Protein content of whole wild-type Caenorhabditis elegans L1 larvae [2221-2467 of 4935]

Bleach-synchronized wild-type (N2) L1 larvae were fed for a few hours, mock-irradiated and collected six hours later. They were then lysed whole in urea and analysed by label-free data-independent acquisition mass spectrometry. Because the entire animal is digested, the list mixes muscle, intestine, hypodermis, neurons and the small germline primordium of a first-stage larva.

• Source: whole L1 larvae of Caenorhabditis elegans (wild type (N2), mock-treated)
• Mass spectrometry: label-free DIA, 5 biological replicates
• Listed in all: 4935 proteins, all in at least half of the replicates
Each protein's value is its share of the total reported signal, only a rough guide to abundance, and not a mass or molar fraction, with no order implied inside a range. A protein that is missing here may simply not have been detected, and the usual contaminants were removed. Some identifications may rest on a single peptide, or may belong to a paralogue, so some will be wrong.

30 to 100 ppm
AMP-Activated protein Kinase Gamma subunit (aakg-2); Amino Acid Transporter (aat-3); ABl Interactor homolog (abi-1); Acyl-Coenzyme A Binding Protein (acbp-5); ACyLtransferase-like (acl-7); AlkylGuanine DNA alkylTransferase (agt-1); ALdehyde deHydrogenase (alh-10); Alpha-mannosidase (aman-2); AQuaPorin or aquaglyceroporin related (aqp-4); AQuaPorin or aquaglyceroporin related (aqp-8); Actin-Related Proteins (arp-11); TFG domain-containing protein (B0205.8); Uncharacterized protein B0280.2 (B0280.2); LUC7 related splicing factor homolog (B0495.8); RAP domain-containing protein (B0564.7); Kinesin-like protein (bmk-1); NADP-dependent oxidoreductase domain-containing protein (C01G5.5); Neuropeptide-Like Protein (C04E6.13); DUF3444 domain-containing protein (C06B3.6); BRICHOS domain-containing protein C09F5.1 (C09F5.1); ShKT domain-containing protein (C14C6.2); Activin_recp domain-containing protein (C15C7.4); UPF0376 protein C17B7.2 (C17B7.2); NADAR domain-containing protein (C23G10.8); PH domain-containing protein (C25F9.11); Acyl-coenzyme A thioesterase 13 (C25H3.14).
GST_C_6 domain-containing protein (C25H3.7); DUF5683 domain-containing protein (C29G2.3); UPF0462 protein C4orf33 homolog (C33A12.3); NADP-dependent oxidoreductase domain-containing protein (C35D10.6); Acyl-coenzyme A thioesterase 8 (C37H5.13); Glutamyl-tRNA(Gln) amidotransferase subunit B, mitochondrial (C39B5.6); [acyl-carrier-protein] S-malonyltransferase (C50D2.9); DUF4140 domain-containing protein (C52D10.3); DeHydrogenases, Short chain (C55A6.6); Cell death abnormality protein 12 (ced-12); CRAL/TRIO and GOLD domain suppressor of activated Ras (cgr-1); CHImaeriN (Rac-GTPase-activating protein) homolog (chin-1); Caffeine Induced Death (S. pombe Cid) homolog (cid-1); Pol II C-terminal Interaction Domain Suppressor (cids-2); Choline Kinase B (ckb-4); CoLlagen with Endostatin domain (cle-1); C-type LECtin (clec-265); Chloride channel protein (clh-1); CLeavage/Polyadenylation Factor Ia subunit (clpf-1); Ubiquinone biosynthesis O-methyltransferase, mitochondrial (coq-3); CREB homolog crh-1 (crh-1); Cell death-related nuclease 2 (crn-2); Exosome complex component 10 homolog (crn-3); Carboxypeptidase (ctsa-2); Cullin-3 (cul-3); CYclophyliN (cyn-16).
CYtochrome P450 family (cyp-25a2); Nucleic acid-binding, OB-fold protein (D1007.8); P-granule-associated protein deps-1 (deps-1); DNaJ domain (Prokaryotic heat shock protein) (dnj-15); DNaJ domain (Prokaryotic heat shock protein) (dnj-23); DNaJ domain (Prokaryotic heat shock protein) (dnj-27); Diphthine--ammonia ligase (E01A2.5); Rab GTPase-activating protein eat-17 (eat-17); EEA1 (eea-1); Mammalian ELKS/CAST/ERC/Rab6 interacting protein homolog (elks-1); Equilibrative Nucleoside Transporter (ent-1); Endoplasmic reticulum oxidoreductin-1 (ero-1); Endophilin-Related Protein (erp-1); Exosome complex component RRP4 homolog (exos-2); Tryptophan synthase beta chain-like PALP domain-containing protein (F01D4.8); ShKT domain-containing protein (F01D5.3); Protein transport protein sec16 (F13B9.1); Uncharacterized protein F15G9.1 (F15G9.1); AN1-type domain-containing protein (F22D6.2); Signal recognition particle 14 kDa protein (F25G6.9); Flavoprotein domain-containing protein (F25H9.6); Protein lilliputian (F32D1.7); D-lactate dehydrogenase (cytochrome) (F32D8.12); Cytochrome c oxidase assembly factor 3 (F35D11.5); CUB-like domain-containing protein (F35E12.6); Spindle and kinetochore-associated protein 2 (F35H10.6).
EF-hand domain-containing protein (F43B10.1); PWWP domain-containing protein (F43G9.4); Tr-type G domain-containing protein (F46B6.6); Aminopeptidase N-like N-terminal domain-containing protein (F47B8.8); Aminopeptidase (F49B2.6); Fucose-specific lectin (F52E4.5); TOG domain-containing protein (F54A3.2); Small, acid-soluble spore protein gamma-type (F54B8.4); UPAR/Ly6 domain-containing protein (F58B4.3); Prohormone-4 (F58H1.7); TFIIS central domain-containing protein (F59E12.9); Fatty Acid/Retinol binding protein (far-6); Flavin-containing monooxygenase (fmo-1); FRL (Formin Related gene in Leukocytes) homolog (frl-1); GEX Interacting protein (gei-4); GLutamiNe synthetase (Glutamate-ammonia ligase) (gln-1); GLutamiNAse (glna-1); Putative polypeptide N-acetylgalactosaminyltransferase 10 (gly-10); Aspartate aminotransferase (got-2.1); GRounDhog (Hedgehog-like family) (grd-3); Glycine Rich Secreted Protein (grsp-3); Glutathione S-Transferase (gst-34); Glutathione S-Transferase (gst-43); DUF2428 domain-containing protein (H24K24.2); Glutaminyl-peptide cyclotransferase (H27A22.1); HEXosaminidase (hex-2).
Beta-catenin-like protein hmp-2 (hmp-2); Chromobox protein homolog hpl-1 (hpl-1); GPI transamidase component PIG-S (hpo-5); TASPase homolog (K01G5.9); Seryl-tRNA synthetase (K03B4.1); Tr-type G domain-containing protein (K07A12.4); Uncharacterized protein (K09E9.3); Kinesin-like protein klp-12 (klp-12); DNA-directed RNA polymerase III subunit RPC3 (let-611); F-box/WD repeat-containing protein lin-23 (lin-23); Lipase (lipl-7); LiPid Depleted (lpd-6); LiPocalin-Related protein (lpr-4); Lim and transglutaminase domain protein ltd-1 (ltd-1); SNF2 N-terminal domain-containing protein (M04C3.1); alpha-1,2-Mannosidase (mans-1); Lysophospholipid acyltransferase (mboa-3); MEthylTransferase Like (metl-2); Papilin (mlt-11); Mitochondrial Ribosomal Protein, Large (mrpl-20); Mitochondrial Ribosomal Protein, Small (mrps-18a); MTK1/MEKK4 homolog (mtk-1); NeCAP (NECAP) endocytosis associated protein homolog (ncap-1); B-box type zinc finger protein ncl-1 (ncl-1); Na-K-Cl Cotransporter homolog (nkcc-1); Neuropeptide-Like Protein (nlp-10).
Nuclear Pore complex Protein (npp-3); Mitogen-activated protein kinase kinase kinase nsy-1 (nsy-1); One IG domain (oig-2); OTUBain deubiquitylating protease homolog (otub-3); GTPase-activating protein pac-1 (pac-1); Protein containing ALS2cr12 (ALS2CR12) domain (pals-38); Progestin and adipoQ receptor-like protein 1 (paqr-1); PARN (Poly(A)-specific RiboNuclease) homolog (parn-2); P300/CBP Associated Factor homolog (pcaf-1); Prolyl Carboxy Peptidase like (pcp-2); Prolyl Carboxy Peptidase like (pcp-4); P-GlycoProtein related (pgp-5); PHAryngeal gland Toxin-related (phat-2); Sema domain-containing protein (plx-1); PON (Paraoxonase) and MEC-6 Like (poml-3); ParaPleGiN AAA protease family (ppgn-1); Prion-like-(Q/N-rich)-domain-bearing protein (pqn-48); Prion-like-(Q/N-rich)-domain-bearing protein (pqn-51); Prion-like-(Q/N-rich)-domain-bearing protein (pqn-89); Vertebrate Pre-mRNA Processing Factor (prpf-4); PhosphatidylSerine SYnthase (pssy-1); PaTched Related family (ptr-21); Inositol polyphosphate-4-phosphatase (R01H10.7); Replication protein A OB domain-containing protein (R03H10.7); VWFA domain-containing protein (R07E4.5); C2 domain-containing protein (R11G1.6).
N-acetyltransferase domain-containing protein (R13D11.4); DUF5683 domain-containing protein (R144.11); Ras-related protein rab-39 (rab-39); RABenoSyn (Trafficking protein) homolog (rabs-5); Helicase ARIP4 (rad-26); Retinoblastoma Binding Protein Like (rbpl-1); RIM Binding protein (rimb-1); Relative of Woc homolog (row-1); RNA Polymerase II (B) subunit (rpb-12); AF-9 ANC1 homology domain-containing protein (rsd-2); SCP-Like extracellular protein (scl-3); SREBP Cleavage activating Protein (SCAP) homolog (scp-1); ShK domain and PerOxidase domain containing protein (skpo-3); Neuroblastoma-amplified sequence (smgl-1); Small Nuclear RibonucleoProtein homolog (snrp-27); SynTrophiN (stn-2); Steroidogenic acute regulatory-like protein 1 (strl-1); SWI/SNF nucleosome remodeling complex component (swsn-9); SYMpleKin cleavage and polyadenylation factor (symk-1); Gamma-glutamyltranspeptidase 1 (T03D8.6); protein-disulfide reductase (T05F1.11); DEP domain-containing protein (T08A11.1); RUN domain-containing protein (T10B10.3); EF-hand domain-containing protein (T10H9.8); Secreted protein (T11B7.5); Pre-mRNA-splicing factor SPF27 (T12A2.7).
Strictosidine synthase conserved region domain-containing protein (T12G3.4); Calponin-homology (CH) domain-containing protein (T15B12.1); CHK kinase-like domain-containing protein (T16G1.7); THO complex subunit 2 (T21B10.3); Uncharacterized protein (T23F4.2); Hepatocellular carcinoma-associated antigen 59 (T23G11.4); Kinesin motor domain-containing protein (T28C6.7); Transcription initiation factor TFIID subunit 12 (taf-12); Transcription initiation factor TFIID subunit 9 (taf-9); Phosphofurin acidic cluster sorting protein 2 (tag-232); RNA-binding protein 42 (tag-262); Transcription Factor ThreeC subunit (GTF3C homolog) (tftc-5); TropoMoDulin (tmd-2); Zinc finger protein tra-4 (tra-4); TRansport Protein Particle (trpp-11); Probable thioredoxin-2 (trx-2); TransThyretin-Related family domain (ttr-20); TransThyretin-Related family domain (ttr-26); TransThyretin-Related family domain (ttr-36); TWiK family of potassium channels (twk-49); Ubiquitin carboxyl-terminal hydrolase (ubh-1); UDP-GlucuronosylTransferase (ugt-13); UDP-GlucuronosylTransferase (ugt-28); Putative UDP-glucuronosyltransferase ugt-50 (ugt-50); Voltage-dependent calcium channel unc-36 (unc-36); UTX (Ubiquitously transcribed TPR on X) homolog (utx-1).
VAC (Yeast VACuole morphology)-Like (vacl-14); V-type proton ATPase 21 kDa proteolipid subunit c'' (vha-4); Related to yeast Vacuolar Protein Sorting factor (vps-24); Uncharacterized protein (W06A7.2); NADH:flavin oxidoreductase/NADH oxidase N-terminal domain-containing protein (W06H8.2); Elongator complex protein 5 (W09B6.4); XPD (Xeroderma Pigmentosum complementation group D) related (xpd-1); RRM domain-containing protein (Y106G6D.7); CARD domain-containing protein (Y116F11A.6); NAD kinase 2, mitochondrial (Y17G7B.10); Deoxyribonuclease TATDN2 (Y24F12A.1); Amino acid transporter transmembrane domain-containing protein (Y32F6A.4); Deoxyribonuclease TATDN2 (Y37H2A.1); TLDc domain-containing protein (Y39A3CL.4); WD_REPEATS_REGION domain-containing protein (Y39G10AR.9); Nanos-type domain-containing protein (Y43F4A.3); DNA-directed RNA polymerase III subunit (Y47G6A.9); G domain-containing protein (Y48E1B.2); Uncharacterized protein (Y49A10A.2); protein-disulfide reductase (Y52E8A.3); Protein YIPF (Y53C12A.3); ADP-ribosylation factor-related protein 1 (Y54E10BR.2); B30.2/SPRY domain-containing protein (Y54E5A.7); FeS cluster biogenesis domain-containing protein (Y54G11A.9); Histone acetyltransferase (Y54G2A.26); 3'-5' exonuclease domain-containing protein (Y57A10A.13).
MATH domain-containing protein (Y59A8B.12); Bms1-type G domain-containing protein (Y61A9LA.10); Coiled-coil domain-containing protein 12 (Y69A2AR.21); tRNA (guanine(10)-N(2))-methyltransferase TRMT11 (Y71F9AL.1); Phosphorylated adapter RNA export protein (Y71H2B.2); 1-phosphatidylinositol 4-kinase (Y75B8A.24); RanBD1 domain-containing protein (Y75B8A.25); SOSS complex subunit A homolog (Y92H12A.4); MTTase N-terminal domain-containing protein (Y92H12BL.4); Zinc Finger and Homeobox (zfh-2); Zrt (ZRT), Irt-(IRT-) like Protein Transporter (zipt-11); Apple domain-containing protein (ZK154.1); DNA/RNA-binding protein Alba-like domain-containing protein (ZK632.14).